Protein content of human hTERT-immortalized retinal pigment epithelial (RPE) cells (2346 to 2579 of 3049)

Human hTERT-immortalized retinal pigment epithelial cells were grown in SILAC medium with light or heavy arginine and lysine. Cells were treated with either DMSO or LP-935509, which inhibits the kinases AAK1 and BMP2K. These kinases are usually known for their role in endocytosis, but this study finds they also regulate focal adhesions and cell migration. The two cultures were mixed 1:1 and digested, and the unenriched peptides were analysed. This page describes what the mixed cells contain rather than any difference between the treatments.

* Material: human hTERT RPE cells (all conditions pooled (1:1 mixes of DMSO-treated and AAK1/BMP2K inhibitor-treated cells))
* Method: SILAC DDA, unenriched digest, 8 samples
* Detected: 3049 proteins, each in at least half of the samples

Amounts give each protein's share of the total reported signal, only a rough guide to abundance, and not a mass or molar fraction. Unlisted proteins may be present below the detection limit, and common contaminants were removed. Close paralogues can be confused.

Small ribosomal subunit protein uS5m (MRPS5): 7.8 ppm; Large ribosomal subunit protein bL28m (MRPL28): 7.8 ppm; Phosphatidylinositol-3-phosphatase SAC1 (SACM1L): 7.7 ppm; Vacuolar protein sorting-associated protein 18 homolog (VPS18): 7.7 ppm; Cleavage and polyadenylation specificity factor subunit 3 (CPSF3): 7.7 ppm; Synaptosomal-associated protein 29 (SNAP29): 7.7 ppm; Signal peptide peptidase (HM13): 7.7 ppm, seen in 7 of 8; Protein HGH1 homolog (HGH1): 7.6 ppm, seen in 6 of 8; Large ribosomal subunit protein uL2m (MRPL2): 7.6 ppm, seen in 7 of 8; Large ribosomal subunit protein uL3m (MRPL3): 7.6 ppm; Syntaxin-binding protein 1 (STXBP1): 7.6 ppm; Large ribosomal subunit protein mL45 (MRPL45): 7.5 ppm; Protein lin-7 homolog C (LIN7C): 7.5 ppm; NADH dehydrogenase [ubiquinone] 1 beta subcomplex subunit 11, mitochondrial (NDUFB11): 7.5 ppm; Enoyl-CoA delta isomerase 1, mitochondrial (ECI1): 7.5 ppm, seen in 7 of 8; NudC domain-containing protein 2 (NUDCD2): 7.5 ppm; Kinesin-like protein KIF2C (KIF2C): 7.5 ppm; Dimethyladenosine transferase (DIMT1): 7.5 ppm; Kinetochore protein NDC80 homolog (NDC80): 7.5 ppm, seen in 7 of 8; Xaa-Arg dipeptidase (PM20D2): 7.4 ppm; Nuclear pore complex protein Nup153 (NUP153): 7.4 ppm; Protein LYRIC (MTDH): 7.4 ppm, seen in 6 of 8; CD63 antigen (CD63): 7.4 ppm, seen in 7 of 8; 5'-AMP-activated protein kinase subunit beta-1 (PRKAB1): 7.4 ppm; Condensin-2 complex subunit G2 (NCAPG2): 7.4 ppm; Esterase OVCA2 (OVCA2): 7.4 ppm; Ubiquitin-like protein ISG15 (ISG15): 7.4 ppm; GMP reductase 2 (GMPR2): 7.4 ppm, seen in 7 of 8; Desmoglein-2 (DSG2): 7.4 ppm.
Protein LLP homolog (LLPH): 7.4 ppm; Migration and invasion enhancer 1 (MIEN1): 7.4 ppm, seen in 6 of 8; Large ribosomal subunit protein uL11m (MRPL11): 7.3 ppm, seen in 7 of 8; Histone deacetylase 1 (HDAC1): 7.3 ppm, seen in 7 of 8; Armadillo repeat-containing protein 1 (ARMC1): 7.3 ppm, seen in 6 of 8; OCIA domain-containing protein 2 (OCIAD2): 7.3 ppm; Adaptin ear-binding coat-associated protein 2 (NECAP2): 7.3 ppm, seen in 7 of 8; Eukaryotic translation initiation factor 4E-binding protein 2 (EIF4EBP2): 7.2 ppm, seen in 6 of 8; Cap-specific mRNA (nucleoside-2'-O-)-methyltransferase 1 (CMTR1): 7.2 ppm; Small subunit processome component 20 homolog (UTP20): 7.2 ppm; Cyclin-dependent kinases regulatory subunit 2 (CKS2): 7.2 ppm; Cytosolic Fe-S cluster assembly factor NUBP1 (NUBP1): 7.2 ppm; Tyrosine-protein kinase receptor UFO (AXL): 7.2 ppm; Rab3 GTPase-activating protein catalytic subunit (RAB3GAP1): 7.2 ppm; Mapk-regulated corepressor-interacting protein 1 (MCRIP1): 7.1 ppm; Protein YIPF5 (YIPF5): 7.1 ppm, seen in 7 of 8; Immunoglobulin-binding protein 1 (IGBP1): 7.1 ppm, seen in 6 of 8; ER membrane protein complex subunit 2 (EMC2): 7.1 ppm; Angio-associated migratory cell protein (AAMP): 7.1 ppm; DNA topoisomerase 2-beta (TOP2B): 7.1 ppm, seen in 7 of 8; TSC22 domain family protein 1 (TSC22D1): 7.1 ppm; GTP-binding protein 1 (GTPBP1): 7.1 ppm, seen in 7 of 8; Poliovirus receptor (PVR): 7.1 ppm; Ribosome biogenesis protein NSA2 homolog (NSA2): 7 ppm, seen in 7 of 8; Serine/threonine-protein phosphatase 4 regulatory subunit 3A (PPP4R3A): 7 ppm, seen in 7 of 8; Signal transducer and activator of transcription 2 (STAT2): 7 ppm; Mitogen-activated protein kinase kinase kinase 20 (MAP3K20): 7 ppm, seen in 7 of 8; Small ribosomal subunit protein uS7m (MRPS7): 7 ppm; EKC/KEOPS complex subunit TPRKB (TPRKB): 7 ppm.
Small ribosomal subunit protein mS39 (PTCD3): 7 ppm, seen in 6 of 8; RNA polymerase II-associated protein 3 (RPAP3): 7 ppm; SWI/SNF-related matrix-associated actin-dependent regulator of chromatin subfamily A member 4 (SMARCA4): 7 ppm; THUMP domain-containing protein 1 (THUMPD1): 7 ppm; Cyclin-dependent kinase 17 (CDK17): 7 ppm; WD repeat-containing protein 75 (WDR75): 7 ppm, seen in 7 of 8; Sorting and assembly machinery component 50 homolog (SAMM50): 7 ppm, seen in 7 of 8; Large ribosomal subunit protein mL65 (MRPS30): 6.9 ppm, seen in 6 of 8; Cytochrome c oxidase subunit 1 (MT-CO1): 6.9 ppm, seen in 7 of 8; Ubiquitin carboxyl-terminal hydrolase 47 (USP47): 6.9 ppm; Microtubule-associated protein 1A (MAP1A): 6.9 ppm, seen in 5 of 8; Serine beta-lactamase-like protein LACTB, mitochondrial (LACTB): 6.8 ppm, seen in 7 of 8; Protein cholesin (CHLSN): 6.8 ppm, seen in 5 of 8; Steroid receptor RNA activator 1 (SRA1): 6.8 ppm, seen in 7 of 8; Cyclin-dependent kinase 4 (CDK4): 6.8 ppm, seen in 5 of 8; Vacuolar protein sorting-associated protein 52 homolog (VPS52): 6.8 ppm, seen in 5 of 8; Putative RNA-binding protein Luc7-like 1 (LUC7L): 6.8 ppm, seen in 6 of 8; Cell division cycle protein 23 homolog (CDC23): 6.8 ppm; Sperm-associated antigen 7 (SPAG7): 6.8 ppm, seen in 4 of 8; Squalene synthase (FDFT1): 6.8 ppm, seen in 5 of 8; Mitogen-activated protein kinase kinase kinase kinase 5 (MAP4K5): 6.7 ppm; Synaptosomal-associated protein 23 (SNAP23): 6.7 ppm, seen in 7 of 8; Ubiquitin-like modifier-activating enzyme ATG7 (ATG7): 6.7 ppm; Exosome complex component RRP42 (EXOSC7): 6.7 ppm; Protein AF1q (MLLT11): 6.7 ppm, seen in 7 of 8; 7-dehydrocholesterol reductase (DHCR7): 6.7 ppm; Large ribosomal subunit protein mL41 (MRPL41): 6.7 ppm; Metal cation symporter ZIP14 (SLC39A14): 6.7 ppm, seen in 7 of 8; RNA-binding protein 42 (RBM42): 6.7 ppm.
Small ribosomal subunit protein bS1m (MRPS28): 6.7 ppm, seen in 7 of 8; Ankyrin-2 (ANK2): 6.7 ppm, seen in 7 of 8; Ubiquitin carboxyl-terminal hydrolase 39 (USP39): 6.7 ppm, seen in 6 of 8; Ribonuclease H2 subunit C (RNASEH2C): 6.7 ppm, seen in 7 of 8; Matrix-remodeling-associated protein 7 (MXRA7): 6.7 ppm; c-Myc-binding protein (MYCBP): 6.7 ppm; Apolipoprotein L2 (APOL2): 6.6 ppm; Exosome complex component RRP40 (EXOSC3): 6.6 ppm, seen in 7 of 8; Cysteine and glycine-rich protein 2 (CSRP2): 6.6 ppm, seen in 7 of 8; Polynucleotide 5'-hydroxyl-kinase NOL9 (NOL9): 6.6 ppm; Nucleolar GTP-binding protein 2 (GNL2): 6.6 ppm, seen in 6 of 8; Prostaglandin reductase 1 (PTGR1): 6.6 ppm, seen in 6 of 8; Aryl hydrocarbon receptor (AHR): 6.6 ppm, seen in 6 of 8; Polyribonucleotide nucleotidyltransferase 1, mitochondrial (PNPT1): 6.6 ppm, seen in 7 of 8; Large ribosomal subunit protein uL23m (MRPL23): 6.6 ppm, seen in 7 of 8; Serine/arginine-rich splicing factor 4 (SRSF4): 6.5 ppm, seen in 7 of 8; Endoplasmic reticulum membrane protein complex subunit 7 (EMC7): 6.5 ppm, seen in 6 of 8; Ubiquitin-conjugating enzyme E2 H (UBE2H): 6.5 ppm, seen in 7 of 8; Cytochrome b-c1 complex subunit 8 (UQCRQ): 6.5 ppm; Proteasome assembly chaperone 2 (PSMG2): 6.5 ppm, seen in 7 of 8; Histone chaperone ASF1A (ASF1A): 6.5 ppm, seen in 6 of 8; DNA repair protein XRCC1 (XRCC1): 6.5 ppm; Glutamine amidotransferase-like class 1 domain-containing protein 1 (GATD1): 6.5 ppm, seen in 7 of 8; Large ribosomal subunit protein uL18m (MRPL18): 6.5 ppm, seen in 7 of 8; Nuclear pore complex protein Nup85 (NUP85): 6.4 ppm; Deoxynucleoside triphosphate triphosphohydrolase SAMHD1 (SAMHD1): 6.4 ppm; RelA-associated inhibitor (PPP1R13L): 6.4 ppm, seen in 6 of 8; RNA helicase aquarius (AQR): 6.4 ppm, seen in 7 of 8; Vacuolar protein-sorting-associated protein 25 (VPS25): 6.4 ppm.
Coiled-coil and C2 domain-containing protein 1B (CC2D1B): 6.4 ppm, seen in 7 of 8; Vacuolar protein sorting-associated protein 51 homolog (VPS51): 6.4 ppm, seen in 6 of 8; SLIT-ROBO Rho GTPase-activating protein 1 (SRGAP1): 6.4 ppm; ADP-ribosylation factor GTPase-activating protein 1 (ARFGAP1): 6.4 ppm; Ras-related protein Rab-35 (RAB35): 6.4 ppm, seen in 5 of 8; Acylphosphatase-1 (ACYP1): 6.4 ppm, seen in 6 of 8; Coiled-coil domain-containing protein 50 (CCDC50): 6.3 ppm, seen in 7 of 8; PHD finger protein 6 (PHF6): 6.3 ppm; [Pyruvate dehydrogenase [acetyl-transferring]]-phosphatase 1, mitochondrial (PDP1): 6.3 ppm; Neurogenic locus notch homolog protein 3 (NOTCH3): 6.3 ppm, seen in 7 of 8; GSK3B-interacting protein (GSKIP): 6.3 ppm, seen in 6 of 8; Ectopic P granules protein 5 homolog (EPG5): 6.3 ppm, seen in 7 of 8; AMP deaminase 2 (AMPD2): 6.3 ppm, seen in 6 of 8; E3 ubiquitin-protein ligase NEDD4 (NEDD4): 6.2 ppm, seen in 7 of 8; Ras-related protein R-Ras (RRAS): 6.2 ppm, seen in 7 of 8; Phosphorylated adapter RNA export protein (PHAX): 6.2 ppm, seen in 7 of 8; SEC14-like protein 2 (SEC14L2): 6.2 ppm, seen in 5 of 8; Pleiotropic regulator 1 (PLRG1): 6.2 ppm, seen in 5 of 8; Small ribosomal subunit protein uS17m (MRPS17): 6.2 ppm, seen in 7 of 8; Inversin (INVS): 6.2 ppm, seen in 6 of 8; Nuclear factor 1 C-type (NFIC): 6.2 ppm, seen in 7 of 8; FYVE, RhoGEF and PH domain-containing protein 4 (FGD4): 6.2 ppm, seen in 7 of 8; ADP-dependent glucokinase (ADPGK): 6.2 ppm, seen in 7 of 8; Sorting nexin-17 (SNX17): 6.2 ppm, seen in 7 of 8; Phosphatidylinositol 5-phosphate 4-kinase type-2 alpha (PIP4K2A): 6.2 ppm, seen in 7 of 8; Vacuolar protein sorting-associated protein 26C (VPS26C): 6.2 ppm; Ribosomal RNA processing protein 1 homolog B (RRP1B): 6.2 ppm; Cilia- and flagella-associated protein 20 (CFAP20): 6.2 ppm, seen in 6 of 8; Transmembrane emp24 domain-containing protein 4 (TMED4): 6.1 ppm, seen in 7 of 8.
Exocyst complex component 3 (EXOC3): 6.1 ppm; Protein tweety homolog 3 (TTYH3): 6.1 ppm; DNA-directed RNA polymerases I and III subunit RPAC2 (POLR1D): 6 ppm, seen in 7 of 8; RNA-binding protein with multiple splicing (RBPMS): 6 ppm, seen in 5 of 8; Zinc finger protein ZPR1 (ZPR1): 6 ppm, seen in 7 of 8; Ubiquitin-conjugating enzyme E2 G2 (UBE2G2): 6 ppm, seen in 6 of 8; Rac GTPase-activating protein 1 (RACGAP1): 6 ppm, seen in 6 of 8; Protein regulator of cytokinesis 1 (PRC1): 5.9 ppm, seen in 5 of 8; Dynein light chain Tctex-type 3 (DYNLT3): 5.9 ppm, seen in 5 of 8; Striatin (STRN): 5.9 ppm, seen in 7 of 8; Insulin-like growth factor 2 mRNA-binding protein 2 (IGF2BP2): 5.9 ppm, seen in 5 of 8; Rho guanine nucleotide exchange factor 10 (ARHGEF10): 5.8 ppm; Protein IWS1 homolog (IWS1): 5.8 ppm; Voltage-dependent L-type calcium channel subunit alpha-1S (CACNA1S): 5.8 ppm, seen in 4 of 8; Nuclear receptor-binding factor 2 (NRBF2): 5.8 ppm, seen in 5 of 8; Guanine nucleotide-binding protein G(i) subunit alpha-3 (GNAI3): 5.8 ppm; Phosphatidylinositol 5-phosphate 4-kinase type-2 gamma (PIP4K2C): 5.8 ppm, seen in 4 of 8; Probable ATP-dependent RNA helicase DDX27 (DDX27): 5.8 ppm; CDGSH iron-sulfur domain-containing protein 2 (CISD2): 5.8 ppm, seen in 5 of 8; Leucine zipper protein 1 (LUZP1): 5.7 ppm; Ribosomal RNA processing protein 1 homolog A (RRP1): 5.7 ppm, seen in 7 of 8; Inositol polyphosphate 1-phosphatase (INPP1): 5.7 ppm; Triokinase/FMN cyclase (TKFC): 5.7 ppm; CD2 antigen cytoplasmic tail-binding protein 2 (CD2BP2): 5.7 ppm; Ankyrin repeat domain-containing protein 13D (ANKRD13D): 5.7 ppm; Transcriptional regulator QRICH1 (QRICH1): 5.7 ppm, seen in 7 of 8; Tyrosine-protein phosphatase non-receptor type 23 (PTPN23): 5.7 ppm, seen in 6 of 8; Alanyl-tRNA editing protein Aarsd1 (AARSD1): 5.7 ppm; Dynein light chain 2, cytoplasmic (DYNLL2): 5.7 ppm, seen in 6 of 8.
Anaphase-promoting complex subunit 7 (ANAPC7): 5.7 ppm, seen in 6 of 8; Protein virilizer homolog (VIRMA): 5.7 ppm; Branched-chain alpha-ketoacid dehydrogenase kinase (BCKDK): 5.6 ppm, seen in 7 of 8; Rab-like protein 6 (RABL6): 5.6 ppm; Coiled-coil domain-containing protein 9B (CCDC9B): 5.6 ppm, seen in 7 of 8; MORF4 family-associated protein 1 (MRFAP1): 5.6 ppm, seen in 6 of 8; La-related protein 4B (LARP4B): 5.6 ppm; TBC1 domain family member 19 (TBC1D19): 5.6 ppm, seen in 7 of 8; NADP-dependent malic enzyme, mitochondrial (ME3): 5.6 ppm, seen in 5 of 8; Translocation protein SEC63 homolog (SEC63): 5.6 ppm, seen in 7 of 8; Exosome complex component MTR3 (EXOSC6): 5.6 ppm; Procathepsin L (CTSL): 5.6 ppm; Peptidyl-prolyl cis-trans isomerase E (PPIE): 5.5 ppm, seen in 6 of 8; Glycogen synthase kinase-3 alpha (GSK3A): 5.5 ppm, seen in 6 of 8; Gem-associated protein 4 (GEMIN4): 5.5 ppm, seen in 7 of 8; Ubiquitin conjugation factor E4 B (UBE4B): 5.5 ppm, seen in 7 of 8; Brefeldin A-inhibited guanine nucleotide-exchange protein 2 (ARFGEF2): 5.5 ppm, seen in 6 of 8; CWF19-like protein 1 (CWF19L1): 5.5 ppm, seen in 7 of 8; Nucleolar protein 16 (NOP16): 5.5 ppm, seen in 6 of 8; Rho guanine nucleotide exchange factor 18 (ARHGEF18): 5.5 ppm; Gamma-soluble NSF attachment protein (NAPG): 5.5 ppm, seen in 6 of 8; Replication termination factor 2 (RTF2): 5.5 ppm, seen in 6 of 8; GRB10-interacting GYF protein 1 (GIGYF1): 5.5 ppm, seen in 6 of 8; Large ribosomal subunit protein mL38 (MRPL38): 5.5 ppm; COMM domain-containing protein 3 (COMMD3): 5.5 ppm, seen in 7 of 8; Spermatogenesis-associated serine-rich protein 2 (SPATS2): 5.5 ppm, seen in 7 of 8; Nucleolar pre-ribosomal-associated protein 1 (URB1): 5.4 ppm, seen in 4 of 8; Protein diaphanous homolog 3 (DIAPH3): 5.4 ppm; Eukaryotic translation initiation factor 4E type 2 (EIF4E2): 5.4 ppm, seen in 7 of 8.
Protein transport protein Sec16A (SEC16A): 5.4 ppm; Protein C10 (C12orf57): 5.4 ppm, seen in 7 of 8; Diphosphomevalonate decarboxylase (MVD): 5.4 ppm, seen in 5 of 8; Large ribosomal subunit protein mL66 (MRPS18A): 5.4 ppm, seen in 7 of 8; Heme oxygenase 1 (HMOX1): 5.3 ppm, seen in 7 of 8; ADP/ATP translocase 1 (SLC25A4): 5.3 ppm, seen in 7 of 8; Protein SDA1 homolog (SDAD1): 5.3 ppm, seen in 6 of 8; Leucyl-cystinyl aminopeptidase (LNPEP): 5.3 ppm; E3 ubiquitin-protein ligase RING1 (RING1): 5.3 ppm, seen in 6 of 8; Heat shock 70 kDa protein 13 (HSPA13): 5.2 ppm, seen in 6 of 8; Charged multivesicular body protein 2a (CHMP2A): 5.2 ppm, seen in 6 of 8; Myosin light chain 6B (MYL6B): 5.2 ppm, seen in 7 of 8; Ubiquitin-conjugating enzyme E2 T (UBE2T): 5.2 ppm, seen in 5 of 8; GTPase-activating protein and VPS9 domain-containing protein 1 (GAPVD1): 5.2 ppm, seen in 7 of 8; Nonsense-mediated mRNA decay factor SMG9 (SMG9): 5.2 ppm, seen in 7 of 8; Fibroblast growth factor 2 (FGF2): 5.2 ppm, seen in 7 of 8; Zinc finger protein 40 (HIVEP1): 5.2 ppm, seen in 5 of 8; Glomulin (GLMN): 5.2 ppm, seen in 7 of 8; BAG family molecular chaperone regulator 5 (BAG5): 5.2 ppm; Unconventional myosin-Ie (MYO1E): 5.2 ppm, seen in 6 of 8; Exocyst complex component 5 (EXOC5): 5.2 ppm, seen in 7 of 8; Golgin subfamily A member 2 (GOLGA2): 5.1 ppm; Rho-related GTP-binding protein RhoG (RHOG): 5.1 ppm, seen in 5 of 8; Transcription initiation factor IIA subunit 1 (GTF2A1): 5.1 ppm, seen in 5 of 8; Pericentriolar material 1 protein (PCM1): 5.1 ppm, seen in 6 of 8; Ankyrin repeat domain-containing protein 17 (ANKRD17): 5.1 ppm, seen in 6 of 8; Large ribosomal subunit protein bL9m (MRPL9): 5.1 ppm, seen in 7 of 8; Calcineurin B homologous protein 1 (CHP1): 5.1 ppm, seen in 7 of 8; Protein FRG1 (FRG1): 5 ppm, seen in 6 of 8.
Tyrosine-protein phosphatase non-receptor type 14 (PTPN14): 5 ppm, seen in 6 of 8; Cyclin-dependent kinase 11B (CDK11B): 5 ppm.